Title: ATP-dependent 6-phosphofructokinase (PFKL) in Cavia porcellus

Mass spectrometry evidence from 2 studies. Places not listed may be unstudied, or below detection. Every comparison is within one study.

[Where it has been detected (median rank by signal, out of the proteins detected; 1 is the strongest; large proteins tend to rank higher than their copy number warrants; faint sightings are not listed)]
- retina: no. 310 of 6600 (1 study)
- choroid: no. 680 of 6700 (1 study)
- cochlea: no. 590 of 1300 (1 study)
- sclera: no. 1300 of 6100 (1 study)